Title: 2-hydroxyacyl-CoA lyase 2 (Ilvbl) in Mus musculus

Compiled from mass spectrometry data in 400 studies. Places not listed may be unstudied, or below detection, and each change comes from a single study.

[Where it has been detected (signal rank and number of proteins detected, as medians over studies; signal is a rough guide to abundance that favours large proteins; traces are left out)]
* intestinal smooth muscle — #120 of 960 (1 study)
* lung fibroblasts — #780 of 7100 (1 study)
* intestinal epithelial cells — #790 of 7300 (1 study)
* small intestine epithelium — #650 of 4200 (2 studies, 640 to 650)
* ileum — #810 of 6100 (1 study)
* liver-recruited macrophages — #740 of 4600 (1 study)
* granulosa cells — #650 of 3200 (1 study)
* Paneth cells (Mus musculus with Salmonella enterica) — #840 of 4600 (1 study)
* sperm — #810 of 4200 (3 studies, 660 to 1400)
* Paneth cells — #880 of 4600 (1 study)
* intestinal villus — #420 of 1000 (1 study)
* small intestine — #1200 of 6900 (1 study)
* lymph node fibroblastic reticular cells — #800 of 2800 (1 study)
* proximal colon — #1200 of 5900 (1 study)
* pulmonary artery smooth muscle cells — #770 of 2200 (1 study)
* nucleus pulposus — #1100 of 4300 (1 study)
* distal colon — #1400 of 6000 (1 study)
* primary myoblasts — #1400 of 6000 (1 study)
* cortical thymic epithelial cells — #1000 of 2900 (1 study)
* hepatoma cells — #1800 of 8600 (1 study)
* colon epithelium (Mus musculus with Citrobacter rodentium) — #1600 of 6300 (1 study)
* intestine — #1700 of 7600 (3 studies, 1300 to 3100)
* gastric epithelial cells — #1300 of 4400 (1 study)
* gonadal white adipocytes — #1800 of 7600 (1 study)
* thymus — #1800 of 7800 (3 studies, 1200 to 2100)
* jejunum — #1400 of 4500 (4 studies, 780 to 1900)
* calvarial osteoblasts — #1500 of 4800 (1 study)
* thoracic aorta — #1900 of 7900 (1 study)
* naive CD4+ T cells — #1400 of 4500 (1 study)
* cultured microglia — #1800 of 7000 (1 study)
* mini-oocytes — #1700 of 6000 (1 study)
* colon epithelial cells — #1700 of 5800 (4 studies, 800 to 4000)
* alveolar macrophages — #1400 of 4000 (1 study)
* intestinal crypts — #1400 of 3800 (2 studies, 480 to 2300)
* brain endothelial cells — #1600 of 4900 (4 studies, 1100 to 2100)
* cecum — #1500 of 4200 (1 study)
* skin fibroblasts — #1700 of 5400 (1 study)
* reprogrammed hepatocytes — #1500 of 3800 (1 study)
* pericytes — #1700 of 5000 (1 study)
* MEF cells — #1700 of 5100 (1 study)
* embryonic fibroblasts — #1900 of 6400 (20 studies, middle half 1700 to 3100)
* muscle — #1500 of 3500 (1 study)
* cerebral microvessels — #1200 of 2300 (1 study)
* microglia — #2000 of 6300 (7 studies, 1500 to 4000)
* glomeruli — #2500 of 9700 (1 study)
* fibroblasts — #2000 of 6400 (2 studies, 1900 to 2100)
* bEnd.3 cells — #1900 of 5300 (2 studies, 1800 to 2000)
* hepatocytes — #2200 of 7100 (2 studies, 1900 to 2500)
* pancreatic islets — #2400 of 8400 (3 studies, 2200 to 4400)
* BV-2 cells — #2400 of 8100 (1 study)
* intestinal organoids — #1800 of 4600 (3 studies, 1600 to 1900)
* subcutaneous adipose tissue — #2600 of 8700 (1 study)
* spinal cord macrophages — #2500 of 8400 (1 study)
* Hoxb8-derived macrophages — #2000 of 5100 (2 studies, 1900 to 2100)
* liver — #2000 of 5200 (66 studies, middle half 1700 to 2800)
* alveolar type 2 cells — #1700 of 3700 (1 study)
* visceral adipose tissue — #2700 of 8700 (1 study)
* osteoclasts — #1700 of 3400 (1 study)
* pancreas — #2400 of 7000 (3 studies, 1500 to 2900)
* spleen B cells — #2300 of 5900 (2 studies, 2100 to 2400)
* splenic red pulp macrophages — #2400 of 6400 (1 study)
* kidney glomerulus — #2800 of 8800 (1 study)
* stomach — #2600 of 7700 (3 studies, 2100 to 3400)
* cortical neurons — #2800 of 8600 (1 study)
* preosteoclasts — #2300 of 5600 (1 study)
* activated B cells — #2700 of 7800 (2 studies, 2100 to 3300)
* fetal liver HSPCs — #1800 of 3300 (1 study)
* kidney — #2300 of 5700 (17 studies, middle half 1900 to 2700)
* macrophages — #2300 of 5500 (2 studies, 2200 to 2300)
* heart left ventricle — #2100 of 4700 (2 studies, 1600 to 2600)
* bone marrow-derived macrophages — #2400 of 5600 (8 studies, middle half 1800 to 2700)
* CD4+ T cells — #2700 of 7100 (6 studies, 2200 to 3400)
* forebrain — #2800 of 7600 (1 study)
* soleus muscle — #2300 of 5100 (2 studies, 1900 to 2700)
* C2C12 myotubes — #2200 of 4700 (2 studies, 1600 to 2800)
* spinal cord neural stem cells — #2400 of 5400 (1 study)
* submandibular gland — #2000 of 3900 (1 study)
* dorsal root ganglion — #2900 of 7900 (3 studies, 1200 to 3500)
* 3T3-L1 adipocytes — #1800 of 3000 (1 study)
* MPC3 cells — #1700 of 2500 (1 study)
* lineage-negative bone marrow cells — #2100 of 4000 (1 study)
* lung — #2600 of 6300 (13 studies, middle half 2500 to 3200)
* GT1-7 cells — #2000 of 3700 (1 study)
* bone marrow pro/pre-B cells — #2100 of 4200 (1 study)
* cerebellum — #2500 of 5700 (6 studies, 1200 to 3100)
* aortic root — #1700 of 2400 (1 study)
* podocytes — #2500 of 5500 (2 studies, 1400 to 3600)
* colon — #2100 of 3900 (7 studies, 1700 to 4400)
* mIMCD-3 cells — #2300 of 4700 (1 study)
* Y1 cells — #2000 of 3400 (1 study)
* epididymal white adipose tissue — #2700 of 6200 (3 studies, 2200 to 3100)
* CD8+ T cells — #2800 of 6800 (10 studies, middle half 2400 to 3300)
* NCU10K cells — #2100 of 3600 (1 study)
* C2C12 cells — #2700 of 6100 (2 studies, 2500 to 2900)
* mesangial cells — #2100 of 3500 (1 study)
* kidney tubules — #2700 of 6100 (2 studies, 2300 to 3100)
* brown adipose tissue — #2600 of 5300 (6 studies, 2300 to 3400)
* gonadal adipose tissue — #2800 of 6400 (1 study)
* retina — #2700 of 6100 (3 studies, 2100 to 3000)
* spleen — #3000 of 7500 (9 studies, middle half 2200 to 4500)
* cardiac outflow tract — #2800 of 6200 (1 study)
* E0771 cells — #2700 of 6000 (1 study)
* cytotoxic T cells — #2900 of 6600 (5 studies, 2600 to 3600)
* primary hepatocytes — #2500 of 4900 (2 studies, 2300 to 2700)
* sciatic nerve — #2900 of 6700 (4 studies, 1800 to 3600)
* naive CD8+ T cells — #2400 of 4700 (2 studies, 1700 to 3200)
* quadriceps muscle — #2400 of 4700 (2 studies, 1600 to 3200)
* peritoneal mast cells — #2500 of 4700 (1 study)
* cardiomyocytes — #2800 of 5800 (2 studies, 2400 to 3100)
* liver endothelial cells — #2300 of 4100 (1 study)
* immortalized bone marrow-derived macrophages — #2900 of 6300 (1 study)
* lung tumor — #2800 of 5500 (1 study)
* sublingual gland — #2300 of 3900 (1 study)
* Hepa 1-6 cells — #3300 of 7800 (1 study)
* IMG microglial cells — #3300 of 7700 (2 studies, 2700 to 3900)
* subcutaneous white adipose tissue — #2900 of 6100 (3 studies, 2500 to 3700)
* T cells — #3100 of 6800 (2 studies, 1800 to 4400)
* inhibitory forebrain neurons — #2300 of 3800 (1 study)
* heart — #2500 of 4400 (11 studies, middle half 2200 to 2800)
* large intestine — #3300 of 7300 (1 study)
* cancer-associated fibroblasts — #2900 of 5500 (1 study)
* NIH-3T3 cells — #2700 of 4900 (7 studies, 1500 to 4100)
* AML12 cells — #2500 of 4100 (3 studies, 1900 to 3000)
* bone marrow-derived dendritic cells — #2200 of 3200 (1 study)
* corpus callosum — #2800 of 5100 (2 studies, 2200 to 3400)
* muscle stem cells — #3200 of 6900 (1 study)
* nucleus accumbens — #2900 of 5400 (1 study)
* pancreatic cancer cells — #3300 of 7100 (1 study)
* natural killer cells — #2700 of 4600 (2 studies, 2100 to 3200)
* adipose tissue — #3200 of 6500 (1 study)
* right ventricle — #2800 of 4900 (3 studies, 2500 to 3100)
* peritoneal macrophages — #3300 of 6800 (1 study)
* glomerular endothelial cells — #2500 of 4000 (1 study)
* thalamus — #3700 of 8800 (1 study)
* neural retina — #3200 of 6200 (2 studies, 3100 to 3300)
* full-grown oocytes — #2500 of 3800 (2 studies, 2400 to 2600)
* right atrium — #3000 of 5500 (2 studies, 2700 to 3200)
* iKras PDAC cells — #2900 of 5100 (1 study)
* tenocytes — #3200 of 6200 (1 study)
* RAW264.7 cells — #3000 of 5500 (2 studies, 2700 to 3300)
* circle of Willis — #2600 of 4000 (1 study)
* hippocampal neurons — #3500 of 7300 (2 studies, 3300 to 3700)
* B cells — #3400 of 6800 (2 studies, 2700 to 4000)
* prefrontal cortex — #3200 of 6300 (2 studies, 2600 to 3900)
* testis — #3300 of 6600 (6 studies, 1900 to 4100)
* brain — #3400 of 6700 (19 studies, middle half 2800 to 4000)
* left ventricle — #2900 of 4900 (4 studies, 2500 to 3100)
* cortex — #3400 of 6700 (1 study)
* J774A.1 cells — #3200 of 5900 (1 study)
* skeletal muscle — #3100 of 5600 (4 studies, 1300 to 4200)
* cerebral cortex — #3400 of 6600 (5 studies, 2300 to 5000)
* dentate gyrus — #2900 of 4700 (1 study)
* γδT17 cells — #3300 of 6100 (1 study)
* cortical astrocytes — #3400 of 6500 (1 study)
* left atrium — #3100 of 5300 (2 studies, 2600 to 3500)
* mast cells — #3500 of 6600 (1 study)
* marginal zone B cells — #3000 of 4900 (1 study)
* splenic marginal zone B cells — #3000 of 4900 (1 study)
* blood progenitor cells — #3900 of 8300 (1 study)
* Pfa1 cells — #2800 of 4100 (1 study)
* colon (Mus musculus with Citrobacter rodentium) — #3000 of 4700 (1 study)
* CGR8 cells — #3400 of 6000 (1 study)
* striatum — #3900 of 7800 (3 studies, 3700 to 5200)
* paw skin — #3700 of 6900 (2 studies, 3300 to 4100)
* neural stem cells — #3600 of 6500 (2 studies, 2400 to 4700)
* ovary — #3700 of 6900 (2 studies, 3100 to 4200)
* Th2 cells — #3700 of 7200 (2 studies, 3400 to 4100)
* hippocampus — #3500 of 6000 (11 studies, middle half 3000 to 4200)
* glomerulus — #3200 of 5300 (2 studies, 2200 to 4300)
* Th17 cells — #3500 of 6000 (1 study)
* AML cells — #3400 of 5600 (1 study)
* bone marrow — #4000 of 7600 (2 studies, 3900 to 4100)
* B16 cells — #3400 of 5600 (1 study)
* activated CD4+ T cells — #3200 of 4800 (1 study)
* round spermatids — #3300 of 5200 (1 study)
* lymph node T cells — #3900 of 7000 (1 study)
* NSC-34 cells — #3700 of 6300 (1 study)
* embryonic stem cells — #3700 of 5800 (2 studies, 3600 to 3700)
* MIN6 cells — #4500 of 8300 (1 study)
* LM3 cells — #3700 of 5800 (1 study)
* embryo head — #4300 of 7400 (1 study)
* N9 microglia — #4000 of 6300 (1 study)
* LLC cells — #3800 of 5500 (1 study)
* blood myeloid cells — #4000 of 6000 (1 study)
* primary neurons — #5100 of 9200 (1 study)
* liver sinusoidal endothelial cells — #4300 of 6500 (1 study)
* hypothalamus — #4500 of 7100 (3 studies, 3700 to 4600)
* Neuro-2a cells — #4800 of 7200 (2 studies, 4700 to 4800)
* ML-1 cells — #4800 of 7100 (1 study)
* mammary xenograft tumor (Homo sapiens with Mus musculus) — #5700 of 8300 (1 study)

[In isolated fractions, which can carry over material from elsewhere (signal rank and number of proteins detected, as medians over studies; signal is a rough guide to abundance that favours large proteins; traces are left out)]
* intestine, integral membranes — #76 of 1900 (1 study)
* lung, extracellular vesicles — #290 of 2600 (1 study)
* kidney, integral membranes — #340 of 1700 (1 study)
* small intestinal epithelial cells, membranes — #870 of 6400 (1 study)
* bone marrow, membranes — #1100 of 8500 (1 study)
* hepatic stellate cells, membranes — #1000 of 3900 (1 study)
* brain, extracellular vesicles — #1000 of 3700 (1 study)
* brain, membranes — #1200 of 4300 (2 studies, 1100 to 1300)
* liver, cytoplasm — #1600 of 6600 (1 study)
* heart, membranes — #1400 of 4900 (1 study)
* gonadal white adipocytes, culture medium — #1800 of 6900 (1 study)
* bone marrow, cytoplasm — #2400 of 8000 (1 study)

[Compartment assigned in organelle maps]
* endoplasmic reticulum and golgi apparatus — E14TG2a cells

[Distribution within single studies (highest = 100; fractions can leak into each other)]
* podocytes 100, mesangial cells 46, glomerular endothelial cells 33
* intestinal smooth muscle 100, intestinal villus 21, intestinal crypt (Paneth cell-enriched) 7
* kidney 100, thymus 53, spleen 22, lung 20
* cultured microglia 100, BV-2 cells 63, microglia 38
* cerebellum 100, hippocampus 52, cerebral cortex 41
* lung 100, gonadal adipose tissue 83, subcutaneous white adipose tissue 76, large intestine 69, down to bone marrow 45
* fractions of 4T1 cells: 2800 g pellet 100, blebbisomes 34, large extracellular vesicles 26, motile vesicles 14, down to small extracellular vesicles 7

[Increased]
* 3T3-L1 adipocytes differentiated in culture | Lactobacillus reuteri lysate vs untreated, day 8 of differentiation | 1.9-fold (n=4)
* cytoplasmic fraction of bone marrow cells from INR leukemic mice co-cultured with bone marrow endothelial cells | Compound 27 Elovl1 inhibitor (5 days) vs vehicle | 1.8-fold (n=3)
* brain of C57BL/6J mice | 4 weeks vs 1 week of age | 1.7-fold (n=9)
* mouse embryonic fibroblasts and early iPSC colonies during reprogramming with Yamanaka factors | CYLD-deficient vs wild-type, day 3 of reprogramming | 1.8-fold (n=3)
* epididymal visceral white adipose tissue of mice | 8 weeks high-fat diet vs 8 weeks regular chow | 3.8-fold (n=5)
* epididymal visceral white adipose tissue of mice | 4 weeks high-fat diet then 4 weeks chow vs 8 weeks regular chow | 2.7-fold (n=5)
* mouse EPP2 pancreatic cancer cells with doxycycline-induced Cas9 | Elp3 knockout vs control, both DMSO | 1.5-fold (n=5)
* mouse EPP2 pancreatic cancer cells with doxycycline-induced Cas9 | Ctu1 knockout vs control, both with 50 nM rapamycin | 1.9-fold (n=5)
* mouse EPP2 pancreatic cancer cells with doxycycline-induced Cas9 | Elp3 knockout vs control, both with 50 nM rapamycin | 2-fold (n=5)
* mouse EPP2 pancreatic cancer cells with doxycycline-induced Cas9 | 50 nM rapamycin (40 h) vs DMSO in Ctu1 knockout cells | 1.6-fold (n=5)
* mouse EPP2 pancreatic cancer cells with doxycycline-induced Cas9 | 50 nM rapamycin (40 h) vs DMSO in Elp3 knockout cells | 1.6-fold (n=5)
* hearts of mice | Rbm20-R636Q homozygous (DCM) vs wild type, both given PBS | 1.5-fold (n=4)
* NP-40 soluble fraction of left ventricles of 14-17 week old mice | Rbm20 R636Q knock-in vs wild type | 1.3-fold (n=6)
* mini-gut organoids grown from mouse Lgr5+ intestinal stem cells in Matrigel | differentiated enterocyte-like state (Wnt inhibition with IWP-2) vs crypt-like state (Wnt stimulation with CHIR99021) | 2.3-fold (n=3)
* mini-gut organoids grown in Matrigel from mouse Lgr5+ intestinal stem cells | differentiated (Wnt inhibition, IWP-2) vs crypt-like (Wnt stimulation, CHIR99021) | 2.2-fold (n=3)
* small intestinal organoids from VillinCreER T2 Cdk8 flox/flox Cdk19 knockout mice | 4-OHT-induced Cdk8 deletion (Cdk8/19 knockout) vs ethanol vehicle | 1.8-fold (n=3)
* mitochondria isolated from liver of adult C3H/HeJ mice | DEN-induced tumor vs saline-treated liver | 1.7-fold (n=8)
* mitochondria isolated from liver of adult C3H/HeJ mice | DEN-induced tumor vs nontumor tissue of DEN-treated mice | 1.8-fold (n=9)
* cytoplasmic fraction of livers from 3-month-old C57BL/6 mice | hepatocyte-specific Atg7 knockout vs control | 3.5-fold
* cytoplasmic fraction of livers from 3-month-old C57BL/6 mice | hepatocyte Atg7 knockout with p62 S351A vs control | 2.5-fold
* cytoplasmic fraction of livers from 3-month-old C57BL/6 mice | hepatocyte Atg7 knockout with p62 T352A vs control | 2.3-fold
* cultured primary mouse mast cells | IgE, IL-4 and IL-33 vs untreated | 1.6-fold (n=4)
* oocyte-like cells (mini-oocytes) induced in culture from mouse embryonic stem cells vs fully grown oocytes collected from ovaries of mice | 4F mini-oocytes (day 21) vs in vivo fully grown oocytes | 3.2-fold (n=3)
* oocyte-like cells (mini-oocytes) induced in culture from mouse embryonic stem cells vs fully grown oocytes collected from ovaries of mice | 8F mini-oocytes (day 21) vs in vivo fully grown oocytes | 4-fold (n=3)
* pancreatic islets of female mice | beta-cell Vps41 knockout vs floxed control | 3.1-fold (n=3)
* primary hepatocytes isolated from liver of adult male C57BL/6NTac mice and 2D-cultured vs liver of adult male C57BL/6NTac mice | 24 h 2D culture of primary hepatocytes vs whole liver | quantified only in Cultured 24 h (n=8)
* sorted male germ cells from mouse testis | early diplotene vs late pachytene spermatocytes | 1.8-fold (n=3)
* spleen of C57BL/6J mice | 4 weeks vs 1 week of age | 1.6-fold (n=10)
* testes of adult mice | Mov10l1 conditional knockout vs littermate control | 1.5-fold (n=5)

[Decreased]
* primary B cells from mouse lymph nodes | activated vs naive | 1.9-fold (n=3)
* splenic CD23+ B cells from mice, purified and stimulated in vitro | TLR9 ligand added vs none, in wild-type B cells stimulated with anti-IgM and anti-CD40 | 1.6-fold (n=4)
* splenic CD23+ B cells from mice, purified and stimulated in vitro | TLR9 ligand added vs none, in Rock1 knockout B cells stimulated with anti-IgM and anti-CD40 | 1.6-fold (n=4)
* B cells purified from lymph nodes of adult C57BL/6 mice | anti-CD40 (40 h) vs naive | 1.7-fold (n=3)
* B cells purified from lymph nodes of adult C57BL/6 mice | anti-IgM + anti-CD40 (40 h) vs naive | 1.7-fold (n=3)
* B cells purified from lymph nodes of adult C57BL/6 mice | anti-IgM + anti-CD40 + IL-4 (40 h) vs naive | 1.6-fold (n=3)
* CD8+ T cells from wild-type mice | CD3/CD28 stimulation for 48 h vs not stimulated, Foxk1 knockout | 2.1-fold (n=4)
* EpCAM+ colonic epithelial cells sorted from distal colon of C57BL/6 mice | wild-type C. rodentium-attached cells (6 dpi) vs uninfected | 1.5-fold (n=3)
* EpCAM+ colonic epithelial cells sorted from distal colon of C57BL/6 mice | CRM12 C. rodentium-attached cells (6 dpi) vs uninfected | 1.3-fold (n=3)
* mouse embryonic fibroblasts and early iPSC colonies during reprogramming with Yamanaka factors | day 3 vs day 0 of reprogramming, wild-type | 3.7-fold (n=3)
* mouse embryonic fibroblasts and early iPSC colonies during reprogramming with Yamanaka factors | day 3 vs day 0 of reprogramming, CYLD-deficient | 1.5-fold (n=3)
* kidney of adult mice | unilateral ureteral obstruction vs sham operation | 1.6-fold (n=5)
* oocytes isolated from mouse ovaries | postnatal day 15 vs day 10 | 1.6-fold (n=6)
* sorted male germ cells from mouse testis | round spermatids vs late diplotene spermatocytes | 1.7-fold (n=3)

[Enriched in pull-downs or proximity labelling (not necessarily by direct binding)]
* streptavidin pull-downs of biotinylated proteins from isolated cortical blood vessels of adult mice with astrocyte-specific AAV expression | astrocyte TurboID endfoot pull-down vs tdTomato control pull-down, both PBS-injected | quantified only in TurboID PBS (n=3)

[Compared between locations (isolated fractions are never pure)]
* extracellular vesicles from mouse 4T1 breast cancer cells | MoVes vs large EVs | 2.1-fold lower (n=3)
* Mus musculus | brain capillary fraction vs whole brain lysate | 2.6-fold higher (n=4)
* Mus musculus | isolated brain endothelial cells vs full brain tissue | 1.8-fold higher (n=4)
* laser-capture microdissected regions of mouse small intestine | crypt region (Paneth cell-enriched) vs villi | 2.6-fold lower (n=3)
* laser-capture microdissected regions of mouse small intestine | crypt region (Paneth cell-enriched) vs smooth muscle | 13-fold lower (n=3)
* Mus musculus | villi vs crypts, both pair-fed | 2.4-fold higher (n=7)
* Mus musculus | kidney vs brain | 1.6-fold higher (n=2)
* Mus musculus | liver vs brain | 1.3-fold higher (n=2)
* Mus musculus | lung vs kidney | 5.9-fold lower (n=3)
* mouse neural stem cells | nucleus vs cytosol | 2-fold lower (n=4)
* Mus musculus | sorted mast cells vs total peritoneal exudate cells | 3.6-fold higher (n=6)
* Mus musculus | podocytes vs endothelial cells | 3-fold higher (n=5)
* Mus musculus | epithelial cell-enriched fraction vs whole jejunum tissue | 2-fold higher (n=9)
* Mus musculus | thymus vs spleen | 2-fold higher (n=3)

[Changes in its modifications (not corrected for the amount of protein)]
* S369 phosphorylation (Q8BU33): liver of mice | long-acting glucagon analogue vs vehicle, chow diet | 5.7-fold higher (n=4)
* S369 phosphorylation (Q8BU33): liver of mice | long-acting glucagon analogue vs vehicle, wild type on high-fat diet | 5.4-fold higher (n=4)